**Proteome of human HT-29 colon adenocarcinoma cells (1 to 522 of 6797)**

HT-29 is a female-derived human colorectal adenocarcinoma line that keeps several features of intestinal epithelium, including mucin production. The cells were grown in RPMI with fetal bovine serum and lysed whole for expression proteomics.

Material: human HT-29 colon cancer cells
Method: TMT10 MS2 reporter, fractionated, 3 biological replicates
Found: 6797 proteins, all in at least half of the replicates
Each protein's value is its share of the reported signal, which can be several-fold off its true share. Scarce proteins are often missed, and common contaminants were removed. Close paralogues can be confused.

Gene	Name	Amount (ppm)
PLEC	Plectin	9900
KRT8	Keratin, type II cytoskeletal 8	6100
AHNAK	Neuroblast differentiation-associated protein AHNAK	6000
KRT18	Keratin, type I cytoskeletal 18	5300
DSP	Desmoplakin	3600
LMNA	Prelamin-A/C	3500
MYH9	Myosin-9	3500
MYH14	Myosin-14	2700
MKI67	Proliferation marker protein Ki-67	2700
FLNB	Filamin-B	2700
NCL	Nucleolin	2400
HSPA8	Heat shock cognate 71 kDa protein	2400
ACTN4	Alpha-actinin-4	2400
NUMA1	Nuclear mitotic apparatus protein 1	2300
KRT20	Keratin, type I cytoskeletal 20	2100
RRBP1	Ribosome-binding protein 1	2100
KRT19	Keratin, type I cytoskeletal 19	2000
ENO1	Alpha-enolase	2000
ACTB	Actin, cytoplasmic 1	1900
ANXA2/ANXA2P2	Annexin A2	1900
PRKDC	DNA-dependent protein kinase catalytic subunit	1900
HSP90AB1	Heat shock protein HSP 90-beta	1900
EPPK1	Epiplakin	1800
LIMA1	LIM domain and actin-binding protein 1	1800
SPTAN1	Spectrin alpha chain, non-erythrocytic 1	1800
P4HB	Protein disulfide-isomerase	1800
PPIA	Peptidyl-prolyl cis-trans isomerase A	1800
SPTBN1	Spectrin beta chain, non-erythrocytic 1	1800
PYGB	Glycogen phosphorylase, brain form	1700
DYNC1H1	Cytoplasmic dynein 1 heavy chain 1	1700
STIP1	Stress-induced-phosphoprotein 1	1600
PPL	Periplakin	1600
MSN	Moesin	1600
TPR	Nucleoprotein TPR	1600
RANBP2	E3 SUMO-protein ligase RanBP2	1600
H2BC12L/H2BC12	Histone H2B type F-S	1500
HSPA5	Endoplasmic reticulum chaperone BiP	1500
GOLGB1	Golgin subfamily B member 1	1500
HSPH1	Heat shock protein 105 kDa	1500
ROCK2	Rho-associated protein kinase 2	1400
HSPD1	60 kDa heat shock protein, mitochondrial	1400
PKM	Pyruvate kinase PKM	1400
FLNA	Filamin-A	1400
PDIA3	Protein disulfide-isomerase A3	1400
SMC1A	Structural maintenance of chromosomes protein 1A	1400
GAPDH	Glyceraldehyde-3-phosphate dehydrogenase	1400
VIL1	Villin-1	1400
EIF3A	Eukaryotic translation initiation factor 3 subunit A	1400
MUC5AC	Mucin-5AC	1400
TLN1	Talin-1	1300
ALDH1A1	Aldehyde dehydrogenase 1A1	1300
EIF4G1	Eukaryotic translation initiation factor 4 gamma 1	1300
TAGLN2	Transgelin-2	1300
KIF5B	Kinesin-1 heavy chain	1300
FASN	Fatty acid synthase	1300
RAD50	DNA repair protein RAD50	1300
EEF2	Elongation factor 2	1200
LMO7	LIM domain only protein 7	1200
MYO18A	Unconventional myosin-XVIIIa	1200
MAP4	Microtubule-associated protein 4	1200
NPM1	Nucleophosmin	1200
G6PD	Glucose-6-phosphate 1-dehydrogenase	1200
HNRNPM	Heterogeneous nuclear ribonucleoprotein M	1200
CTTN	Src substrate cortactin	1200
MYO6	Unconventional myosin-VI	1200
DIAPH1	Protein diaphanous homolog 1	1200
TNKS1BP1	182 kDa tankyrase-1-binding protein	1200
HNRNPU	Heterogeneous nuclear ribonucleoprotein U	1200
EPRS1	Bifunctional glutamate/proline--tRNA ligase	1100
EEF1A1/EEF1A1P5	Elongation factor 1-alpha 1	1100
SYNCRIP	Heterogeneous nuclear ribonucleoprotein Q	1100
PABPC1/PABPC3	Polyadenylate-binding protein 1	1100
ANXA4	Annexin A4	1100
TUBB4B	Tubulin beta-4B chain	1100
SFPQ	Splicing factor, proline- and glutamine-rich	1100
HSPA9	Stress-70 protein, mitochondrial	1100
KTN1	Kinectin	1100
CTNNA1	Catenin alpha-1	1100
LGALS4	Galectin-4	1100
HNRNPA2B1	Heterogeneous nuclear ribonucleoproteins A2/B1	1100
PGK1	Phosphoglycerate kinase 1	1100
SMC2	Structural maintenance of chromosomes protein 2	1000
GCN1	Stalled ribosome sensor GCN1	1000
ALDOA	Fructose-bisphosphate aldolase A	1000
CFL1	Cofilin-1	1000
NOLC1	Nucleolar and coiled-body phosphoprotein 1	1000
HSP90AA1	Heat shock protein HSP 90-alpha	1000
EPS8L1	Epidermal growth factor receptor kinase substrate 8-like protein 1	1000
CCT5	T-complex protein 1 subunit epsilon	1000
SNCG	Gamma-synuclein	1000
TJP2	Tight junction protein 2	1000
LRPPRC	Leucine-rich PPR motif-containing protein, mitochondrial	1000
LMNB1	Lamin-B1	1000
TALDO1	Transaldolase	1000
IQGAP1	Ras GTPase-activating-like protein IQGAP1	1000
MACF1	Microtubule actin crosslinking factor 1	1000
HDLBP	Vigilin	1000
YWHAZ	14-3-3 protein zeta/delta	990
SMC3	Structural maintenance of chromosomes protein 3	960
SSB	Lupus La protein	960
HSP90B1	Endoplasmin	960
DDX21	Nucleolar RNA helicase 2	950
H1-5	Histone H1.5	940
MVP	Major vault protein	940
PRRC2C	Protein PRRC2C	930
DDX5	Probable ATP-dependent RNA helicase DDX5	930
VCL	Vinculin	930
HSPA1B/HSPA1A	Heat shock 70 kDa protein 1B	930
TRIM29	Tripartite motif-containing protein 29	930
SLK	STE20-like serine/threonine-protein kinase	920
ITGB4	Integrin beta-4	920
DDX46	Probable ATP-dependent RNA helicase DDX46	920
SMC4	Structural maintenance of chromosomes protein 4	920
SND1	Staphylococcal nuclease domain-containing protein 1	920
PA2G4	Proliferation-associated protein 2G4	910
PDIA4	Protein disulfide-isomerase A4	910
SNRNP200	U5 small nuclear ribonucleoprotein 200 kDa helicase	900
GCC2	GRIP and coiled-coil domain-containing protein 2	890
IMMT	MICOS complex subunit MIC60	890
CCT8	T-complex protein 1 subunit theta	890
CRYBG1	Beta/gamma crystallin domain-containing protein 1	880
AGRN	Agrin	880
H2AX	Histone H2AX	870
LASP1	LIM and SH3 domain protein 1	860
RBMX	RNA-binding motif protein, X chromosome	860
GLG1	Golgi apparatus protein 1	840
HUWE1	E3 ubiquitin-protein ligase HUWE1	840
SEPTIN9	Septin-9	840
HSPA4	Heat shock 70 kDa protein 4	840
ATP1A1	Sodium/potassium-transporting ATPase subunit alpha-1	840
CKAP5	Cytoskeleton-associated protein 5	840
MYOF	Myoferlin	830
TXN	Thioredoxin	820
CLTC	Clathrin heavy chain 1	820
ANXA1	Annexin A1	820
AARS1	Alanine--tRNA ligase, cytoplasmic	820
CENPF	Centromere protein F	820
PRPF8	Pre-mRNA-processing-splicing factor 8	810
TFRC	Transferrin receptor protein 1	810
TGOLN2	Trans-Golgi network integral membrane protein 2	810
THRAP3	Thyroid hormone receptor-associated protein 3	800
TOP1	DNA topoisomerase 1	800
ACACA	Acetyl-CoA carboxylase 1	800
RPN1	Dolichyl-diphosphooligosaccharide--protein glycosyltransferase subunit 1	790
SHTN1	Shootin-1	790
TOP2A	DNA topoisomerase 2-alpha	790
PPIB	Peptidyl-prolyl cis-trans isomerase B	790
TCOF1	Treacle protein	790
ANXA11	Annexin A11	780
UBA1	Ubiquitin-like modifier-activating enzyme 1	780
ATP2A2	Sarcoplasmic/endoplasmic reticulum calcium ATPase 2	770
PKP3	Plakophilin-3	770
CAP1	Adenylyl cyclase-associated protein 1	760
ATP5F1A	ATP synthase F(1) complex subunit alpha, mitochondrial	760
TPM3	Tropomyosin 3	760
BAZ1B	Tyrosine-protein kinase BAZ1B	750
ARCN1	Coatomer subunit delta	750
MISP	Mitotic interactor and substrate of PLK1	750
FAT1	Protocadherin Fat 1	750
CCT2	T-complex protein 1 subunit beta	740
CGN	Cingulin	740
INF2	Inverted formin-2	730
PARP1	Poly [ADP-ribose] polymerase 1	730
PDS5A	Sister chromatid cohesion protein PDS5 homolog A	730
EZR	Ezrin	720
AKR1B10	Aldo-keto reductase family 1 member B10	720
MYO1C	Unconventional myosin-Ic	710
SEPTIN7	Septin-7	710
PRDX1	Peroxiredoxin-1	700
UGDH	UDP-glucose 6-dehydrogenase	700
TPI1	Triosephosphate isomerase	700
TJP1	Tight junction protein 1	700
ITPR3	Inositol 1,4,5-trisphosphate-gated calcium channel ITPR3	700
UBR4	E3 ubiquitin-protein ligase UBR4	700
DNMT1	DNA (cytosine-5)-methyltransferase 1	700
ACLY	ATP-citrate synthase	690
LARS1	Leucine--tRNA ligase, cytoplasmic	690
ABCF1	ATP-binding cassette sub-family F member 1	690
TKT	Transketolase	690
CCT3	T-complex protein 1 subunit gamma	690
PAICS	Bifunctional phosphoribosylaminoimidazole carboxylase/phosphoribosylaminoimidazole succinocarboxamide synthetase	690
COPA	Coatomer subunit alpha	690
EIF3B	Eukaryotic translation initiation factor 3 subunit B	690
NUDC	Nuclear migration protein nudC	690
RIF1	Telomere-associated protein RIF1	690
MDH2	Malate dehydrogenase, mitochondrial	680
CLIP1	CAP-Gly domain-containing linker protein 1	680
WDR1	WD repeat-containing protein 1	680
RPL3	Large ribosomal subunit protein uL3	670
EPS8L2	Epidermal growth factor receptor kinase substrate 8-like protein 2	670
CDH1	Cadherin-1	670
KIF4A	Chromosome-associated kinesin KIF4A	660
ANXA3	Annexin A3	660
EEA1	Early endosome antigen 1	660
GPI	Glucose-6-phosphate isomerase	660
EIF5B	Eukaryotic translation initiation factor 5B	660
CCT6A	T-complex protein 1 subunit zeta	660
VCP	Transitional endoplasmic reticulum ATPase	660
RPS6	Small ribosomal subunit protein eS6	660
VBP1	Prefoldin subunit 3	660
ABCF2	ATP-binding cassette sub-family F member 2	660
DDX3X	ATP-dependent RNA helicase DDX3X	650
IGF2R	Cation-independent mannose-6-phosphate receptor	650
BCAP31	B-cell receptor-associated protein 31	650
AHCY	Adenosylhomocysteinase	650
GOLGA4	Golgin subfamily A member 4	650
CHD4	Chromodomain-helicase-DNA-binding protein 4	650
HSPG2	Basement membrane-specific heparan sulfate proteoglycan core protein	650
RUVBL2	RuvB-like 2	650
LRRFIP1	Leucine-rich repeat flightless-interacting protein 1	640
GMPS	GMP synthase [glutamine-hydrolyzing]	640
RPL5	Large ribosomal subunit protein uL18	640
YARS1	Tyrosine--tRNA ligase, cytoplasmic	640
HNRNPL	Heterogeneous nuclear ribonucleoprotein L	640
ITGA6	Integrin alpha-6	640
THOC2	THO complex subunit 2	640
RPS27A	Ubiquitin-ribosomal protein eS31 fusion protein	640
MTHFD1	C-1-tetrahydrofolate synthase, cytoplasmic	640
UACA	Uveal autoantigen with coiled-coil domains and ankyrin repeats	630
ATAD3B	ATPase family AAA domain-containing protein 3B	630
KIF23	Kinesin-like protein KIF23	630
CSDE1	Cold shock domain-containing protein E1	630
HYOU1	Hypoxia up-regulated protein 1	620
HSPA4L	Heat shock 70 kDa protein 4L	620
PFKP	ATP-dependent 6-phosphofructokinase, platelet type	620
PRPF6	Pre-mRNA-processing factor 6	620
CCT4	T-complex protein 1 subunit delta	620
TARS1	Threonine--tRNA ligase 1, cytoplasmic	620
ATAD2	ATPase family AAA domain-containing protein 2	620
SMARCA5	SWI/SNF-related matrix-associated actin-dependent regulator of chromatin subfamily A member 5	620
CANX	Calnexin	620
LMNB2	Lamin-B2	620
EIF4B	Eukaryotic translation initiation factor 4B	620
SAFB	Scaffold attachment factor B1	610
NONO	Non-POU domain-containing octamer-binding protein	610
HDGF	Hepatoma-derived growth factor	610
UBA2	SUMO-activating enzyme subunit 2	610
TOMM70	Mitochondrial import receptor subunit TOM70	610
TUBA1A/TUBA3D/TUBA3C	Tubulin alpha-1A chain	610
H3C1/H3-4	Histone H3.1	610
LUC7L2	Putative RNA-binding protein Luc7-like 2	600
SF3B1	Splicing factor 3B subunit 1	600
MAP7	Ensconsin	600
KHSRP	Far upstream element-binding protein 2	600
SERPINB1	Leukocyte elastase inhibitor	600
HNRNPA1/HNRNPA1L3/HNRNPA1L2	Heterogeneous nuclear ribonucleoprotein A1	600
UNC45A	Protein unc-45 homolog A	600
HNRNPK	Heterogeneous nuclear ribonucleoprotein K	600
PPM1G	Protein phosphatase 1G	590
CAST	Calpastatin	590
PDCD6IP	Programmed cell death 6-interacting protein	590
YWHAE	14-3-3 protein epsilon	590
DHX9	ATP-dependent RNA helicase A	590
RPS3A	Small ribosomal subunit protein eS1	590
EVPL	Envoplakin	590
ATIC	Bifunctional purine biosynthesis protein ATIC	590
ARHGAP18	Rho GTPase-activating protein 18	590
CD44	CD44 antigen	590
AK2	Adenylate kinase 2, mitochondrial	580
YWHAG	14-3-3 protein gamma	580
SLC12A2	Solute carrier family 12 member 2	580
LAD1	Ladinin-1	580
VASP	Vasodilator-stimulated phosphoprotein	580
LUZP1	Leucine zipper protein 1	580
CCT7	T-complex protein 1 subunit eta	580
MATR3	Matrin-3	570
TUFM	Elongation factor Tu, mitochondrial	570
PDS5B	Sister chromatid cohesion protein PDS5 homolog B	570
DDX27	Probable ATP-dependent RNA helicase DDX27	570
SLTM	SAFB-like transcription modulator	570
USP14	Ubiquitin carboxyl-terminal hydrolase 14	570
TES	Testin	570
HNRNPUL2	Heterogeneous nuclear ribonucleoprotein U-like protein 2	570
NHERF1	Na(+)/H(+) exchange regulatory cofactor NHE-RF1	570
RANBP1	Ran-specific GTPase-activating protein	570
RPL4	Large ribosomal subunit protein uL4	570
CAPN1	Calpain-1 catalytic subunit	560
TCP1	T-complex protein 1 subunit alpha	560
VAPA	Vesicle-associated membrane protein-associated protein A	560
S100A11	Protein S100-A11	560
HMGN2	Non-histone chromosomal protein HMG-17	560
GTF2I	General transcription factor II-I	560
PDLIM5	PDZ and LIM domain protein 5	560
CTNND1	Catenin delta-1	550
CALR	Calreticulin	550
VARS1	Valine--tRNA ligase	550
PLS3	Plastin-3	550
XRN2	5'-3' exoribonuclease 2	550
CSE1L	Exportin-2	550
S100A10	Protein S100-A10	550
RAB1A	Ras-related protein Rab-1A	550
ADAR	Double-stranded RNA-specific adenosine deaminase	540
GLUD1	Glutamate dehydrogenase 1, mitochondrial	540
LGALS3BP	Galectin-3-binding protein	540
CAND1	Cullin-associated NEDD8-dissociated protein 1	540
STRAP	Serine-threonine kinase receptor-associated protein	540
NOP2	28S rRNA (cytosine(4447)-C(5))-methyltransferase	540
TP53	Cellular tumor antigen p53	540
XRCC6	X-ray repair cross-complementing protein 6	540
CAPRIN1	Caprin-1	540
NSF	Vesicle-fusing ATPase	540
EEF1D	Elongation factor 1-delta	540
TMPO	Lamina-associated polypeptide 2, isoform alpha	540
RBM28	RNA-binding protein 28	540
DIDO1	Death-inducer obliterator 1	540
ACIN1	Apoptotic chromatin condensation inducer in the nucleus	530
HNRNPUL1	Heterogeneous nuclear ribonucleoprotein U-like protein 1	530
UBTF	Nucleolar transcription factor 1	530
COPB2	Coatomer subunit beta'	530
GTF3C1	General transcription factor 3C polypeptide 1	530
DDX23	Probable ATP-dependent RNA helicase DDX23	530
MCM3	DNA replication licensing factor MCM3	530
IDH2	Isocitrate dehydrogenase [NADP], mitochondrial	530
DCTN1	Dynactin subunit 1	530
PDIA6	Protein disulfide-isomerase A6	530
FLII	Protein flightless-1 homolog	530
POF1B	Protein POF1B	520
JUP	Junction plakoglobin	520
BOD1L1	Biorientation of chromosomes in cell division protein 1-like 1	520
GSN	Gelsolin	520
SMCHD1	Structural maintenance of chromosomes flexible hinge domain-containing protein 1	520
NUP153	Nuclear pore complex protein Nup153	520
RPS4X	Small ribosomal subunit protein eS4, X isoform	520
GGCT	Gamma-glutamylcyclotransferase	520
SF3B2	Splicing factor 3B subunit 2	520
CIT	Citron Rho-interacting kinase	520
DSG2	Desmoglein-2	510
LDHA	L-lactate dehydrogenase A chain	510
RPL24	Large ribosomal subunit protein eL24	510
MDN1	Midasin	510
SFN	14-3-3 protein sigma	510
NME2	Nucleoside diphosphate kinase B	510
LIG1	DNA ligase 1	510
GDI2	Rab GDP dissociation inhibitor beta	510
ETFA	Electron transfer flavoprotein subunit alpha, mitochondrial	510
FKBP4	Peptidyl-prolyl cis-trans isomerase FKBP4	510
MIA3	Transport and Golgi organization protein 1 homolog	510
CAD	Multifunctional protein CAD	510
EIF2S2	Eukaryotic translation initiation factor 2 subunit 2	500
RPAP3	RNA polymerase II-associated protein 3	500
RPS19	Small ribosomal subunit protein eS19	500
GARS1	Glycine--tRNA ligase	500
PSMC3	26S proteasome regulatory subunit 6A	500
SMARCA4	SWI/SNF-related matrix-associated actin-dependent regulator of chromatin subfamily A member 4	500
MSH2	DNA mismatch repair protein Msh2	500
PITRM1	Presequence protease, mitochondrial	500
ANXA5	Annexin A5	500
EIF3C	Eukaryotic translation initiation factor 3 subunit C	490
PRRC2A	Protein PRRC2A	490
USO1	General vesicular transport factor p115	490
EFTUD2	116 kDa U5 small nuclear ribonucleoprotein component	490
ILF3	Interleukin enhancer-binding factor 3	490
TRIP12	E3 ubiquitin-protein ligase TRIP12	490
TPPP3	Tubulin polymerization-promoting protein family member 3	490
SON	Protein SON	490
AFDN	Afadin	490
RCC2	Protein RCC2	490
ASPH	Aspartyl/asparaginyl beta-hydroxylase	490
OPA1	Dynamin-like GTPase OPA1, mitochondrial	490
ZC3HAV1	Zinc finger CCCH-type containing, antiviral 1	490
DDX17	Probable ATP-dependent RNA helicase DDX17	490
AKAP9	A-kinase anchor protein 9	490
PCNA	Proliferating cell nuclear antigen	480
SYNE2	Nesprin-2	480
GFPT1	Glutamine--fructose-6-phosphate aminotransferase [isomerizing] 1	480
RARS1	Arginine--tRNA ligase, cytoplasmic	480
NSUN2	RNA cytosine C(5)-methyltransferase NSUN2	480
NAT10	RNA cytidine acetyltransferase	480
LAP3	Cytosol aminopeptidase	480
SRP72	Signal recognition particle subunit SRP72	480
PPP5C	Serine/threonine-protein phosphatase 5	480
BCLAF1	Bcl-2-associated transcription factor 1	480
RTCB	RNA-splicing ligase RtcB homolog	480
PNN	Pinin	470
PPA1	Inorganic pyrophosphatase	470
SAE1	SUMO-activating enzyme subunit 1	470
RFC1	Replication factor C subunit 1	470
ACSL5	Long-chain-fatty-acid--CoA ligase 5	470
HNRNPD	Heterogeneous nuclear ribonucleoprotein D0	470
ANXA13	Annexin A13	470
HNRNPA3	Heterogeneous nuclear ribonucleoprotein A3	470
EIF4G2	Eukaryotic translation initiation factor 4 gamma 2	470
ATXN2L	Ataxin-2-like protein	470
USP7	Ubiquitin carboxyl-terminal hydrolase 7	470
ARHGEF1	Rho guanine nucleotide exchange factor 1	470
GANAB	Neutral alpha-glucosidase AB	470
LDHB	L-lactate dehydrogenase B chain	470
POLR2A	DNA-directed RNA polymerase II subunit RPB1	470
PPP1R12A	Protein phosphatase 1 regulatory subunit 12A	460
UBA6	Ubiquitin-like modifier-activating enzyme 6	460
GOLGA2	Golgin subfamily A member 2	460
PDCD11	Protein RRP5 homolog	460
ZC3H18	Zinc finger CCCH domain-containing protein 18	460
PGD	6-phosphogluconate dehydrogenase, decarboxylating	460
FBP1	Fructose-1,6-bisphosphatase 1	460
EIF2A	Eukaryotic translation initiation factor 2A	460
HOOK1	Protein Hook homolog 1	460
NQO1	NAD(P)H dehydrogenase [quinone] 1	460
DNAJC7	DnaJ homolog subfamily C member 7	460
DHX15	ATP-dependent RNA helicase DHX15	460
TPM2	Tropomyosin beta chain	450
DPP3	Dipeptidyl peptidase 3	450
DLD	Dihydrolipoyl dehydrogenase, mitochondrial	450
DSTN	Destrin	450
SRRM2	Serine/arginine repetitive matrix protein 2	450
MCM6	DNA replication licensing factor MCM6	450
UPF1	Regulator of nonsense transcripts 1	450
CD2AP	CD2-associated protein	450
AKAP13	A-kinase anchor protein 13	450
NOP14	Nucleolar protein 14	450
GIGYF2	GRB10-interacting GYF protein 2	450
KARS1	Lysine--tRNA ligase	450
FEN1	Flap endonuclease 1	450
ZNF638	Zinc finger protein 638	440
COPG1	Coatomer subunit gamma-1	440
ROCK1	Rho-associated protein kinase 1	440
TXNRD1	Thioredoxin reductase 1, cytoplasmic	440
GART	Trifunctional purine biosynthetic protein adenosine-3	440
USP5	Ubiquitin carboxyl-terminal hydrolase 5	440
PRRC2B	Protein PRRC2B	440
NIBAN2	Protein Niban 2	440
ARFGAP2	ADP-ribosylation factor GTPase-activating protein 2	440
TPP2	Tripeptidyl-peptidase 2	440
TCEA1	Transcription elongation factor A protein 1	440
SH3KBP1	SH3 domain-containing kinase-binding protein 1	440
IDH1	Isocitrate dehydrogenase [NADP] cytoplasmic	440
RACGAP1	Rac GTPase-activating protein 1	440
SDHA	Succinate dehydrogenase [ubiquinone] flavoprotein subunit, mitochondrial	430
NPEPPS	Puromycin-sensitive aminopeptidase	430
IDE	Insulin-degrading enzyme	430
PKP2	Plakophilin-2	430
SPAG9	C-Jun-amino-terminal kinase-interacting protein 4	430
RPS10	Small ribosomal subunit protein eS10	430
BCAM	Basal cell adhesion molecule	430
LARP1	La-related protein 1	430
H1-4	Histone H1.4	430
NAA15	N-alpha-acetyltransferase 15, NatA auxiliary subunit	430
GPD2	Glycerol-3-phosphate dehydrogenase, mitochondrial	430
BPTF	Nucleosome-remodeling factor subunit BPTF	430
LYAR	Cell growth-regulating nucleolar protein	430
ATP5F1B	ATP synthase F(1) complex subunit beta, mitochondrial	430
H4C1	Histone H4	430
MTREX	Exosome RNA helicase MTR4	430
TPD52L2	Tumor protein D54	430
CDC37	Hsp90 co-chaperone Cdc37	430
OSBP	Oxysterol-binding protein 1	430
FUBP1	Far upstream element-binding protein 1	420
QARS1	Glutamine--tRNA ligase	420
DNM2	Dynamin-2	420
RPS16	Small ribosomal subunit protein uS9	420
TPX2	Targeting protein for Xklp2	420
SERPINB6	Serpin B6	420
SRSF6	Serine/arginine-rich splicing factor 6	420
HSD17B4	Peroxisomal multifunctional enzyme type 2	420
ABCE1	ATP-binding cassette sub-family E member 1	420
MTA2	Metastasis-associated protein MTA2	420
RNF20	E3 ubiquitin-protein ligase BRE1A	420
DST	Dystonin	420
SCEL	Sciellin	420
DDX1	ATP-dependent RNA helicase DDX1	420
CAPZB	F-actin-capping protein subunit beta	420
TCERG1	Transcription elongation regulator 1	420
GMDS	GDP-mannose 4,6 dehydratase	420
PRPF3	U4/U6 small nuclear ribonucleoprotein Prp3	420
SRPRA	Signal recognition particle receptor subunit alpha	420
EIF4A1	Eukaryotic initiation factor 4A-I	410
LAMB1	Laminin subunit beta-1	410
RAB11B	Ras-related protein Rab-11B	410
MCM4	DNA replication licensing factor MCM4	410
PFN1	Profilin-1	410
IGF2BP3	Insulin-like growth factor 2 mRNA-binding protein 3	410
AIFM1	Apoptosis-inducing factor 1, mitochondrial	410
SUPT16H	FACT complex subunit SPT16	410
PACSIN2	Protein kinase C and casein kinase substrate in neurons protein 2	410
IPO5	Importin-5	410
HP1BP3	Heterochromatin protein 1-binding protein 3	410
LRRC59	Leucine-rich repeat-containing protein 59	410
CDC73	Parafibromin	410
NSDHL	Sterol-4-alpha-carboxylate 3-dehydrogenase, decarboxylating	410
RPL13	Large ribosomal subunit protein eL13	410
LRRC47	Leucine-rich repeat-containing protein 47	410
ACTR2	Actin-related protein 2	410
RNF213	E3 ubiquitin-protein ligase RNF213	410
HNRNPR	Heterogeneous nuclear ribonucleoprotein R	410
TAF15	TATA-binding protein-associated factor 2N	410
HNRNPDL	Heterogeneous nuclear ribonucleoprotein D-like	410
ACTR3	Actin-related protein 3	410
COMT	Catechol O-methyltransferase	410
LRBA	Lipopolysaccharide-responsive and beige-like anchor protein	410
TRIM28	Transcription intermediary factor 1-beta	410
CCAR1	Cell division cycle and apoptosis regulator protein 1	400
AP2B1	AP-2 complex subunit beta	400
CRIP1	Cysteine-rich protein 1	400
TATDN1	Deoxyribonuclease TATDN1	400
XPNPEP1	Xaa-Pro aminopeptidase 1	400
HNRNPC	Heterogeneous nuclear ribonucleoprotein C	400
LRPAP1	Alpha-2-macroglobulin receptor-associated protein	400
ADNP	Activity-dependent neuroprotector homeobox protein	400
DNTTIP2	Deoxynucleotidyltransferase terminal-interacting protein 2	400
IMPDH2	Inosine-5'-monophosphate dehydrogenase 2	400
PLXNB2	Plexin-B2	400
CNN2	Calponin-2	400
ABLIM1	Actin-binding LIM protein 1	400
HADHA	Trifunctional enzyme subunit alpha, mitochondrial	400
KPNB1	Importin subunit beta-1	400
ASCC3	Activating signal cointegrator 1 complex subunit 3	400
RAB7A	Ras-related protein Rab-7a	400
CCDC6	Coiled-coil domain-containing protein 6	400
AFG3L2	Mitochondrial inner membrane m-AAA protease component AFG3L2	400
SRRT	Serrate RNA effector molecule homolog	400
SART1	U4/U6.U5 tri-snRNP-associated protein 1	400
U2SURP	U2 snRNP-associated SURP motif-containing protein	400
HNRNPH1	Heterogeneous nuclear ribonucleoprotein H	400
CKB	Creatine kinase B-type	390
MDC1	Mediator of DNA damage checkpoint protein 1	390
RBM14	RNA-binding protein 14	390
HCFC1	Host cell factor 1	390
FKBP5	Peptidyl-prolyl cis-trans isomerase FKBP5	390
GOLGA3	Golgin subfamily A member 3	390
SPATS2L	SPATS2-like protein	390
RSL1D1	Ribosomal L1 domain-containing protein 1	390
PPFIA1	Liprin-alpha-1	390

The most abundant proteins include the simple-epithelial and intestinal keratins 8, 18, 19 and 20, with villin-1, mucin-5AC and desmoplakin, as expected for a colonic epithelial line. The proliferation marker Ki-67 also ranks high, in line with a fast-dividing cancer line.